== At2g39795 (Uncharacterized protein At2g39795, mitochondrial) in Arabidopsis thaliana ==

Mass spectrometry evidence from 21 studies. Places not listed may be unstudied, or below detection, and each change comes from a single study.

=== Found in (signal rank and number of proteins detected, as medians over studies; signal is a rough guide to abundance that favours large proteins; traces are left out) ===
- cell suspension culture; no. 960 of 4800 (1 study)
- mature pollen; no. 890 of 3700 (1 study)
- embryo; no. 1100 of 1900 (1 study)
- whole plant; no. 2500 of 8500 (2 studies, 2400 to 2700)
- cultured cells; no. 2000 of 3500 (3 studies, 600 to 2000)
- leaf; no. 2600 of 4300 (1 study)
- seedling; no. 3400 of 6100 (5 studies, 2200 to 4500)
- seed; no. 4000 of 7800 (1 study)
- root; no. 3700 of 5500 (2 studies, 3100 to 4300)

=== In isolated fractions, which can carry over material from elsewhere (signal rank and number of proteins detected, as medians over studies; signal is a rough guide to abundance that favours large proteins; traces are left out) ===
- cell suspension culture, soluble fraction; no. 530 of 6000 (1 study)

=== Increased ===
- imbibed (48 h) vs after-ripened seeds, monosomal fraction — seeds of Arabidopsis thaliana accession Cvi-0 — 2.4× (n=3)
- 150 mM NaCl for 2 days vs untreated, in Col-0 — seedlings of Arabidopsis thaliana Col-0 — 1.8× (n=3)
- lon1-1 mutant vs wild type Col-0 — 8-day-old dark-grown seedlings of Arabidopsis thaliana — 3.7× (n=3)

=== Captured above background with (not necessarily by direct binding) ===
- MTF BirA mitochondrial pull-down vs wild-type control pull-down — streptavidin pull-downs of mitochondria from Arabidopsis thaliana root cell cultures — 2.6× (n=3)

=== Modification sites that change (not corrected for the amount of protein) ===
- S75 phosphorylation (Q8W487): phosphate vs phosphate-starved — Arabidopsis thaliana suspension cell cultures — quantified only in phosphate (n=4)